# Sodium- and chloride-dependent GABA transporter 2 (SLC6A13), Homo sapiens

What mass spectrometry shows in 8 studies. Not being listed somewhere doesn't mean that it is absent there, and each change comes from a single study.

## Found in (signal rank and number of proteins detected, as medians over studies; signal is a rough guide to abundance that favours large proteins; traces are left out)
- meninges [#670 of 2400 (1 study)]
- iPSC-derived retinal pigment epithelium [#2800 of 7600 (1 study)]
- kidney cortex [#3100 of 6200 (1 study)]
- kidney [#4000 of 6400 (1 study)]
- retinal pigment epithelium [#4400 of 7100 (1 study)]

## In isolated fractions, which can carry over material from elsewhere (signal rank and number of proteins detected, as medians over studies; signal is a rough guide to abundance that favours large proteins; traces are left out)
- retinal pigment epithelium, mitochondria-enriched fraction [#680 of 4100 (1 study)]

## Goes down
- 12 h after enzymatic dissociation vs undissociated monolayer, in human induced pluripotent stem cell-derived retinal pigment epithelium monolayers: 2.4-fold (n=3)
- 48 h after enzymatic dissociation vs undissociated monolayer, in human induced pluripotent stem cell-derived retinal pigment epithelium monolayers: 3.9-fold (n=3)

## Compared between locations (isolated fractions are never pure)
- density fraction 4 (endo-lysosomal-enriched EVs) vs fraction 1 (plasma membrane-enriched EVs), in extracellular vesicles isolated by density gradient from postmortem brain tissue of individuals with Alzheimer's disease: 2-fold higher (n=8)
- isolated cerebral vessels vs bulk cortical tissue, in cortical brain tissue of healthy adult humans: 100-fold higher (n=4)